Ralbp1, RalA-binding protein 1 in Rattus norvegicus [Q62796]

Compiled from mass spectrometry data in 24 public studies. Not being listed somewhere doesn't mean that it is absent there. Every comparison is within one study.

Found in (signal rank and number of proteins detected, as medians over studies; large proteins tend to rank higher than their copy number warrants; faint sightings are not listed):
• PC12 cells [#1800 of 3900 (1 study)]
• lateral septum [#1800 of 3800 (1 study)]
• lung [#2700 of 7600 (2 studies, 1800 to 3500)]
• hippocampus [#3000 of 8000 (3 studies, 2400 to 3200)]
• spinal cord [#3000 of 4900 (3 studies, 1200 to 4400)]
• kidney [#3800 of 7600 (2 studies, 2800 to 4800)]
• neurointermediate lobe of pituitary [#3800 of 7400 (2 studies, 3600 to 4000)]
• cardiomyocytes [#3300 of 5500 (1 study)]
• Sertoli cells [#3000 of 4400 (1 study)]
• medial prefrontal cortex [#3100 of 4500 (1 study)]
• trigeminal ganglion [#3200 of 4800 (1 study)]
• frontal cortex [#3300 of 4800 (1 study)]
• heart primordium [#4300 of 7200 (1 study)]
• NR8383 cells [#4000 of 6000 (1 study)]
• primitive heart tube [#4400 of 7100 (1 study)]
• kidney tubules [#4100 of 5900 (1 study)]
• INS-1E cells [#5500 of 10000 (1 study)]

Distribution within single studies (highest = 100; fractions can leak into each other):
• fractions of INS-1E cells: cytoplasm 100, nucleus 95, whole 40, membranes 15

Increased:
• membrane-enriched fraction of rat L6 myoblast cell line differentiated into myotubes | 3 days of differentiation vs undifferentiated myoblasts | 1.3x (n=3)

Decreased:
• frontal cortex of 40-week-old rats | spontaneously hypertensive vs Wistar Kyoto rats, both 40 weeks old | 1.6x (n=4)

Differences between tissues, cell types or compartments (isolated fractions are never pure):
• Rattus norvegicus INS-1E cells | cytoplasm vs total lysate | 1.6x higher (n=3)
• Rattus norvegicus INS-1E cells | membrane fraction vs total lysate | 3.2x lower (n=3)
• Rattus norvegicus INS-1E cells | nucleus vs total lysate | 2.3x higher (n=3)